## Sus scrofa TXN2, Thioredoxin 2

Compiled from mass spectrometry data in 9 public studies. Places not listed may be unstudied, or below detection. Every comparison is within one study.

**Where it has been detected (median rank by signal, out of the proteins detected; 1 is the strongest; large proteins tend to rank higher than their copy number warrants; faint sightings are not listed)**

- heart left ventricle	#850 of 3500 (1 study)
- right ventricle	#1400 of 5000 (1 study)
- right atrium	#1400 of 5200 (1 study)
- left ventricle	#1400 of 5000 (1 study)
- stomach pylorus	#1200 of 3000 (1 study)
- pancreatic ductal organoids	#2000 of 8300 (1 study)
- duodenum	#1300 of 3500 (1 study)
- longissimus dorsi muscle	#1800 of 5100 (1 study)
- ileum	#1600 of 3300 (1 study)
- left atrium	#2100 of 5200 (1 study)
- cerebral cortex	#2300 of 4600 (1 study)
- liver	#2900 of 5600 (1 study)
- proximal colon	#2400 of 3500 (1 study)
- lung	#3100 of 4600 (1 study)
- caudate nucleus	#3500 of 5100 (1 study)
- pancreas	#4200 of 6900 (1 study)

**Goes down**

- 6 months vs 0 months old, large-body Lijiang pigs — longissimus dorsi muscle of large-body Lijiang pigs — 1.6× (n=3)
- 6 months vs 0 months old, small-body Lijiang pigs — longissimus dorsi muscle of small-body Lijiang pigs — 2× (n=3)